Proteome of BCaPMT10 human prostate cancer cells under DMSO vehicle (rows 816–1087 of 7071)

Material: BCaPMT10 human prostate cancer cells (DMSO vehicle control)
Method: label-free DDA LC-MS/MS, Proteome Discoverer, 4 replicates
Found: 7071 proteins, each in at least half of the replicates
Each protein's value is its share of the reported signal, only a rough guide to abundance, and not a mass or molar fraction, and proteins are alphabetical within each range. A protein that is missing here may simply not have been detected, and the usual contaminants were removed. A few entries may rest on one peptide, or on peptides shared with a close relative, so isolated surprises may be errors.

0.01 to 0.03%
Palmitoyl-protein thioesterase ABHD10, mitochondrial (ABHD10)
Acyl-CoA dehydrogenase family member 11 (ACAD11)
Complex I assembly factor ACAD9, mitochondrial (ACAD9)
Actin-like protein 6A (ACTL6A)
Disintegrin and metalloproteinase domain-containing protein 9 (ADAM9)
Alcohol dehydrogenase class-3 (ADH5)
Acylglycerol kinase, mitochondrial (AGK)
Anterior gradient protein 3 (AGR3)
Adenosylhomocysteinase (AHCY)
Aminoacyl tRNA synthase complex-interacting multifunctional protein 1 (AIMP1)
Retinaldehyde dehydrogenase 3 (ALDH1A3)
Aldehyde dehydrogenase X, mitochondrial (ALDH1B1)
Aldehyde dehydrogenase, mitochondrial (ALDH2)
Apolipoprotein E (APOE)
ADP-ribosylation factor 3 (ARF3)
ADP-ribosylation factor 4 (ARF4)
ADP-ribosylation factor 5 (ARF5)
ADP-ribosylation factor-like protein 6-interacting protein 1 (ARL6IP1)
ADP-ribosylation factor-like protein 8B (ARL8B)
Actin-related protein 2/3 complex subunit 3 (ARPC3)
V-type proton ATPase catalytic subunit A (ATP6V1A)
BAG family molecular chaperone regulator 2 (BAG2)
Ribosome biogenesis protein BMS1 homolog (BMS1)
Ribosome biogenesis protein BRX1 homolog (BRIX1)
Calcyclin-binding protein (CACYBP)
Multifunctional protein CAD (CAD)
Caprin-1 (CAPRIN1)
F-actin-capping protein subunit alpha-1 (CAPZA1)
E3 ubiquitin-protein ligase CBL (CBL)
Chromobox protein homolog 5 (CBX5)
Cell division cycle and apoptosis regulator protein 1 (CCAR1)
CD109 antigen (CD109)
Leukocyte surface antigen CD47 (CD47)
CD59 glycoprotein (CD59)
CCAAT/enhancer-binding protein zeta (CEBPZ)
MICOS complex subunit MIC19 (CHCHD3)
Chondroitin sulfate synthase 2 (CHPF)
Creatine kinase U-type, mitochondrial (CKMT1A)
Mitochondrial disaggregase (CLPB)
Clathrin light chain A (CLTA)
CCHC-type zinc finger nucleic acid binding protein (CNBP)
Calponin-2 (CNN2)
Procollagen galactosyltransferase 1 (COLGALT1)
Oxygen-dependent coproporphyrinogen-III oxidase, mitochondrial (CPOX)
Cleavage and polyadenylation specificity factor subunit 6 (CPSF6)
Transcriptional repressor CTCF (CTCF)
Dipeptidyl peptidase 1 (CTSC)
Cullin-4B (CUL4B)
Cytochrome b5 type B (CYB5B)
NADH-cytochrome b5 reductase 3 (CYB5R3)
Small ribosomal subunit protein mS29 (DAP3)
Drebrin (DBN1)
ATP-dependent RNA helicase DDX24 (DDX24)
Probable ATP-dependent RNA helicase DDX47 (DDX47)
ATP-dependent RNA helicase DDX50 (DDX50)
Protein DEK (DEK)
DnaJ homolog subfamily A member 1 (DNAJA1)
Deoxynucleotidyltransferase terminal-interacting protein 2 (DNTTIP2)
Deoxyuridine 5'-triphosphate nucleotidohydrolase, mitochondrial (DUT)
Dynein light chain 1, cytoplasmic (DYNLL1)
Eukaryotic translation initiation factor 2 subunit 3B (EIF2S3B)
Eukaryotic translation initiation factor 3 subunit E (EIF3E)
Eukaryotic translation initiation factor 5A-2 (EIF5A2)
Eukaryotic translation initiation factor 5A-1-like (EIF5AL1)
Eukaryotic translation initiation factor 6 (EIF6)
Ephrin type-A receptor 2 (EPHA2)
Junctional adhesion molecule A (F11R)
Protein FAM3C (FAM3C)
Fibrillin-2 (FBN2)
Flap endonuclease 1 (FEN1)
Peptidyl-prolyl cis-trans isomerase FKBP4 (FKBP4)
Follistatin (FST)
RNA-binding protein FUS (FUS)
RNA-binding protein FXR1 (FXR1)
Glycine--tRNA ligase (GARS1)
Trifunctional purine biosynthetic protein adenosine-3 (GART)
Glutamine amidotransferase-like class 1 domain-containing protein 3, mitochondrial (GATD3)
Guanine nucleotide-binding protein G(I)/G(S)/G(T) subunit beta-1 (GNB1)
Guanine nucleotide-binding protein G(I)/G(S)/G(T) subunit beta-3 (GNB3)
Glypican-1 (GPC1)
Glutathione reductase, mitochondrial (GSR)
Histone H1.4 (H1-4)
Histone H2A type 1-D (H2AC7)
Very-long-chain (3R)-3-hydroxyacyl-CoA dehydratase 3 (HACD3)
Hydroxyacyl-coenzyme A dehydrogenase, mitochondrial (HADH)
Hepatoma-derived growth factor (HDGF)
Haloacid dehalogenase-like hydrolase domain-containing 5 (HDHD5)
3-hydroxyisobutyrate dehydrogenase, mitochondrial (HIBADH)
High mobility group protein B2 (HMGB2)
High mobility group protein B3 (HMGB3)
Hydroxymethylglutaryl-CoA synthase, cytoplasmic (HMGCS1)
Non-histone chromosomal protein HMG-17 (HMGN2)
Hydroxysteroid dehydrogenase-like protein 2 (HSDL2)
Isocitrate dehydrogenase [NAD] subunit beta, mitochondrial (IDH3B)
Insulin-like growth factor 2 mRNA-binding protein 2 (IGF2BP2)
Inhibitor of nuclear factor kappa-B kinase-interacting protein (IKBIP)
Inosine-5'-monophosphate dehydrogenase 2 (IMPDH2)
Insulin (INS)
Insulin, isoform 2 (INS-IGF2)
Integrin alpha-3 (ITGA3)
Integrin alpha-6 (ITGA6)
Isovaleryl-CoA dehydrogenase, mitochondrial (IVD)
Kelch repeat and BTB domain-containing protein 3 (KBTBD3)
ER lumen protein-retaining receptor 2 (KDELR2)
KH domain-containing, RNA-binding, signal transduction-associated protein 2 (KHDRBS2)
Kinesin-1 heavy chain (KIF5B)
Importin subunit alpha-3 (KPNA4)
Ladinin-1 (LAD1)
Cytosol aminopeptidase (LAP3)
Leucine--tRNA ligase, cytoplasmic (LARS1)
Cell growth-regulating nucleolar protein (LYAR)
Cation-dependent mannose-6-phosphate receptor (M6PR)
Methionine--tRNA ligase, cytoplasmic (MARS1)
Microtubule-associated serine/threonine-protein kinase 3 (MAST3)
S-adenosylmethionine synthase isoform type-2 (MAT2A)
NAD-dependent malic enzyme, mitochondrial (ME2)
Transport and Golgi organization protein 1 homolog (MIA3)
Large ribosomal subunit protein mL39 (MRPL39)
Small ribosomal subunit protein mS22 (MRPS22)
Small ribosomal subunit protein uS7m (MRPS7)
DNA mismatch repair protein Msh6 (MSH6)
Metastasis-associated protein MTA2 (MTA2)
Monofunctional C1-tetrahydrofolate synthase, mitochondrial (MTHFD1L)
Myeloid-associated differentiation marker (MYADM)
E3 ubiquitin-protein ligase MYCBP2 (MYCBP2)
Myosin regulatory light chain 12A (MYL12A)
Myosin regulatory light chain 12B (MYL12B)
N-alpha-acetyltransferase 10 (NAA10)
Nascent polypeptide-associated complex subunit alpha, muscle-specific form (NACA)
Nuclear cap-binding protein subunit 1 (NCBP1)
Nck-associated protein 1 (NCKAP1)
Nck-associated protein 1-like (NCKAP1L)
Acyl carrier protein, mitochondrial (NDUFAB1)
NADH dehydrogenase [ubiquinone] flavoprotein 1, mitochondrial (NDUFV1)
Neurofilament light polypeptide (NEFL)
NF-kappa-B-repressing factor (NKRF)
Nucleolar complex protein 2 homolog (NOC2L)
Nucleolar protein 11 (NOL11)
Puromycin-sensitive aminopeptidase (NPEPPS)
Nuclear pore complex protein Nup107 (NUP107)
Nuclear pore complex protein Nup133 (NUP133)
Nuclear pore complex protein Nup160 (NUP160)
Nuclear pore membrane glycoprotein 210 (NUP210)
2-oxoglutarate dehydrogenase complex component E1 (OGDH)
Ubiquitin thioesterase OTUB2 (OTUB2)
Prolyl 3-hydroxylase 2 (P3H2)
Bifunctional phosphoribosylaminoimidazole carboxylase/phosphoribosylaminoimidazole succinocarboxamide synthetase (PAICS)
Programmed cell death 6-interacting protein (PDCD6IP)
Pyruvate dehydrogenase E1 component subunit beta, mitochondrial (PDHB)
PDZ and LIM domain protein 1 (PDLIM1)
Xaa-Pro dipeptidase (PEPD)
Pescadillo homolog (PES1)
Profilin-1 (PFN1)
Serine/threonine-protein phosphatase PGAM5, mitochondrial (PGAM5)
PHD finger-like domain-containing protein 5A (PHF5A)
Phosphatidylinositol-binding clathrin assembly protein (PICALM)
Presequence protease, mitochondrial (PITRM1)
Pleckstrin homology domain-containing family H member 1 (PLEKHH1)
Proteolipid protein 2 (PLP2)
Plexin-B2 (PLXNB2)
DNA-directed RNA polymerase II subunit RPB1 (POLR2A)
Inorganic pyrophosphatase (PPA1)
Inorganic pyrophosphatase 2, mitochondrial (PPA2)
Protein phosphatase 1G (PPM1G)
Peroxiredoxin-6 (PRDX6)
Protein arginine N-methyltransferase 1 (PRMT1)
U4/U6 small nuclear ribonucleoprotein Prp4 (PRPF4)
Peroxiredoxin-like 2A (PRXL2A)
Proteasome subunit alpha type-2 (PSMA2)
Proteasome subunit alpha type-3 (PSMA3)
Proteasome subunit alpha type-4 (PSMA4)
Proteasome subunit alpha type-7 (PSMA7)
Proteasome subunit beta type-1 (PSMB1)
26S proteasome regulatory subunit 8 (PSMC5)
26S proteasome non-ATPase regulatory subunit 12 (PSMD12)
26S proteasome non-ATPase regulatory subunit 3 (PSMD3)
26S proteasome non-ATPase regulatory subunit 4 (PSMD4)
26S proteasome non-ATPase regulatory subunit 9 (PSMD9)
Proteasome activator complex subunit 2 (PSME2)
Prostaglandin E synthase 2 (PTGES2)
Prostaglandin E synthase 3 (PTGES3)
Pumilio homolog 3 (PUM3)
Periodic tryptophan protein 2 homolog (PWP2)
Pyrroline-5-carboxylate reductase 3 (PYCR3)
Ras-related protein Rab-6B (RAB6B)
Ras-related C3 botulinum toxin substrate 1 (RAC1)
RNA-binding protein 28 (RBM28)
Protein RCC2 (RCC2)
Reticulocalbin-2 (RCN2)
Retinol dehydrogenase 11 (RDH11)
Replication factor C subunit 5 (RFC5)
Ribonuclease inhibitor (RNH1)
RNA-binding protein with serine-rich domain 1 (RNPS1)
Putative ribosomal protein uL13-like (RPL13AP3)
Large ribosomal subunit protein eL14 (RPL14)
Large ribosomal subunit protein eL18 (RPL18)
Large ribosomal subunit protein eL29 (RPL29)
Large ribosomal subunit protein uL29 (RPL35)
Large ribosomal subunit protein eL38 (RPL38)
Small ribosomal subunit protein uS12 (RPS23)
Ribosomal protein eS27-like (RPS27L)
Ribosome biogenesis regulatory protein homolog (RRS1)
RNA transcription, translation and transport factor protein (RTRAF)
Protein S100-A6 (S100A6)
Small COPII coat GTPase SAR1A (SAR1A)
SAP domain-containing ribonucleoprotein (SARNP)
Serine--tRNA ligase, cytoplasmic (SARS1)
Sec1 family domain-containing protein 1 (SCFD1)
Signal peptidase complex catalytic subunit SEC11A (SEC11A)
Vesicle-trafficking protein SEC22b (SEC22B)
Translocation protein SEC63 homolog (SEC63)
Septin-2 (SEPTIN2)
Septin-7 (SEPTIN7)
Plasminogen activator inhibitor 2 (SERPINB2)
Splicing factor 1 (SF1)
Sphingosine-1-phosphate lyase 1 (SGPL1)
Monocarboxylate transporter 1 (SLC16A1)
Mitochondrial 2-oxoglutarate/malate carrier protein (SLC25A11)
Long-chain fatty acid transport protein 2 (SLC27A2)
Y+L amino acid transporter 1 (SLC7A7)
Schlafen family member 11 (SLFN11)
Schlafen family member 5 (SLFN5)
U5 small nuclear ribonucleoprotein 40 kDa protein (SNRNP40)
U1 small nuclear ribonucleoprotein C (SNRPC)
Small nuclear ribonucleoprotein F (SNRPF)
SNW domain-containing protein 1 (SNW1)
Serine palmitoyltransferase 1 (SPTLC1)
Signal recognition particle subunit SRP68 (SRP68)
Signal recognition particle 9 kDa protein (SRP9)
Signal recognition particle receptor subunit alpha (SRPRA)
Translocon-associated protein subunit alpha (SSR1)
Stomatin (STOM)
Dolichyl-diphosphooligosaccharide--protein glycosyltransferase subunit STT3B (STT3B)
SUN domain-containing protein 1 (SUN1)
Transforming acidic coiled-coil-containing protein 2 (TACC2)
Threonine--tRNA ligase 1, cytoplasmic (TARS1)
Transcription elongation regulator 1 (TCERG1)
Protein THEM6 (THEM6)
THO complex subunit 2 (THOC2)
Nucleolysin TIAR (TIAL1)
Mitochondrial import inner membrane translocase subunit Tim13 (TIMM13)
Transmembrane 9 superfamily member 3 (TM9SF3)
Transmembrane emp24 domain-containing protein 5 (TMED5)
Transmembrane emp24 domain-containing protein 7 (TMED7)
Porimin (TMEM123)
Transmembrane protein 214 (TMEM214)
Troponin C, skeletal muscle (TNNC2)
Mitochondrial import receptor subunit TOM22 homolog (TOMM22)
Mitochondrial import receptor subunit TOM40 homolog (TOMM40)
TP53-binding protein 1 (TP53BP1)
Tumor protein D54 (TPD52L2)
Transformer-2 protein homolog alpha (TRA2A)
Translocating chain-associated membrane protein 1 (TRAM1)
Elongation factor Ts, mitochondrial (TSFM)
Tubulin alpha-1B chain (TUBA1B)
Tubulin-like protein alpha-4B (TUBA4B)
Tubulin beta chain (TUBB)
Ubiquitin-associated protein 2-like (UBAP2L)
Putative ubiquitin-conjugating enzyme E2 N-like (UBE2NL)
E3 ubiquitin-protein ligase UHRF1 (UHRF1)
Regulator of nonsense transcripts 1 (UPF1)
General vesicular transport factor p115 (USO1)
U3 small nucleolar RNA-associated protein 14 homolog A (UTP14A)
Valine--tRNA ligase (VARS1)
Serine/threonine-protein kinase VRK1 (VRK1)
WD repeat and HMG-box DNA-binding protein 1 (WDHD1)
Ribosome biogenesis protein WDR12 (WDR12)
WD repeat-containing protein 3 (WDR3)
WD repeat-containing protein 36 (WDR36)
WD repeat-containing protein 5 (WDR5)
Zinc finger RNA-binding protein (ZFR)
CAAX prenyl protease 1 homolog (ZMPSTE24)